== PA1604 – Solute-binding protein family 3/N-terminal domain-containing protein in Pseudomonas aeruginosa [Q9I3B7] ==

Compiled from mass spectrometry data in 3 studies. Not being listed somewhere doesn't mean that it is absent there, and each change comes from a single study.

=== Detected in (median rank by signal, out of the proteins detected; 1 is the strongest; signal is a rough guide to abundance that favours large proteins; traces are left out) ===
- cultured cells (Pseudomonas aeruginosa with Pseudomonas phage WCHPA-P1) | rank 2300 of 3400 (1 study)
- cultured cells | rank 2700 of 4100 (1 study)

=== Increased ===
- oxaborole-resistant mutant 7 vs wild type [Pseudomonas aeruginosa cultured in LB medium to early stationary phase]: 1.7× (n=4)
- oxaborole-resistant mutant 10 vs wild type [Pseudomonas aeruginosa cultured in LB medium to early stationary phase]: 2.4× (n=4)
- oxaborole-resistant mutant 11 vs wild type [Pseudomonas aeruginosa cultured in LB medium to early stationary phase]: 2× (n=4)